Title: mutS2 Endonuclease MutS2 in Staphylococcus aureus

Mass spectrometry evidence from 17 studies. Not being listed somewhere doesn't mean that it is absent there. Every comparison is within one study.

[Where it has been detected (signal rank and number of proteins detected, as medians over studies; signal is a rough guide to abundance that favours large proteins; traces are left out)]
- cultured cells — no. 670 of 1500 (14 studies, middle half 540 to 860)

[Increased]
- monensin-resistant mutant 2 vs susceptible parent strain, in Staphylococcus aureus USA300 JE2 strains grown in Mueller-Hinton broth: 1.4-fold (n=2)
- monensin-resistant mutant 3 vs susceptible parent strain, in Staphylococcus aureus USA300 JE2 strains grown in Mueller-Hinton broth: 1.5-fold (n=2)
- monensin-resistant mutant 4 vs susceptible parent strain, in Staphylococcus aureus USA300 JE2 strains grown in Mueller-Hinton broth: 1.3-fold (n=2)
- 6 µM L15 (5 h) vs DMSO, in Staphylococcus aureus USA300 Lac (JE2) cells: 1.8-fold (n=4)
- growth on bovine serum vs growth on BHI, in Staphylococcus aureus JE2 (MRSA) cultures grown on agar: 4-fold (n=5)
- growth in milk vs growth on BHI, in Staphylococcus aureus JE2 (MRSA) cultures grown on agar: 2.9-fold (n=5)

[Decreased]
- pooled human serum (2 h) vs RPMI 1640 medium (2 h), in Staphylococcus aureus strain BPH2760 cultured cells: 1.9-fold (n=6)

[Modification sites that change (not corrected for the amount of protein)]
- S770 phosphorylation (Q2FZD3): acidic pH 5.5 vs pH 7.4, wild type, in Staphylococcus aureus NCTC 8325 cells: 5.8-fold higher (n=4)